## Bos taurus ENOPH1 Enolase-phosphatase E1 [Q0VD27]

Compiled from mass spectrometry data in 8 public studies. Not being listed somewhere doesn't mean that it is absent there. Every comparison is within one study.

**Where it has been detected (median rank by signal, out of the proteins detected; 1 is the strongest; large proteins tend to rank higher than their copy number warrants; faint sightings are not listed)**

- vitreous humor | rank 460 of 1200 (1 study)
- testis | rank 1200 of 4400 (1 study)
- submandibular gland | rank 1500 of 3100 (1 study)
- corpus luteum | rank 1200 of 1700 (1 study)
- anterior pituitary | rank 1800 of 3800 (1 study)
- arcuate nucleus | rank 2200 of 4300 (1 study)
- kidney | rank 3200 of 5200 (1 study)

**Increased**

- heat inactivation after EV depletion vs no heat inactivation — small extracellular vesicles isolated by ultracentrifugation from foetal bovine serum — 4.1× (n=3)
- heat inactivation after EV depletion vs heat inactivation before EV depletion — small extracellular vesicles isolated by ultracentrifugation from foetal bovine serum — 1.7× (n=3)

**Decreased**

- estrous cycle day >18 vs day 13-17 (regression) — corpus luteum of German Fleckvieh dairy cows — 1.9× (n=8)